# Glucosidase, alpha (Ganc), Rattus norvegicus [D4A7G5]

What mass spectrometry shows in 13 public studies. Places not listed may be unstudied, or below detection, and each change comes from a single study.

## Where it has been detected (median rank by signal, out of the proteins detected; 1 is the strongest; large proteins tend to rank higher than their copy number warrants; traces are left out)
- cultured neuronal cells	rank 2300 of 6300 (1 study)
- liver	rank 2000 of 3700 (3 studies, 1600 to 3500)
- neurointermediate lobe of pituitary	rank 3200 of 7400 (2 studies, 2800 to 3700)
- spinal cord	rank 3200 of 6900 (2 studies, 2300 to 4000)
- INS-1E cells	rank 5000 of 10000 (1 study)
- heart	rank 4000 of 6700 (1 study)
- NR8383 cells	rank 4100 of 6000 (1 study)

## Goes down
- colonic epithelial cells isolated from male Wistar Munich rats | bile acid diet (1% w/w, 10 days) vs control diet | 1.3× (n=5)
- neonatal rat ventricular myocytes in culture | Tbx18 transduction vs GFP transduction | 1.3× (n=5)

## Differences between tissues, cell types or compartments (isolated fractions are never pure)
- Rattus norvegicus INS-1E cells | cytoplasm vs total lysate | 1.5× higher (n=3)
- Rattus norvegicus INS-1E cells | membrane fraction vs total lysate | quantified only in total (n=3)
- Rattus norvegicus INS-1E cells | nucleus vs total lysate | quantified only in total (n=3)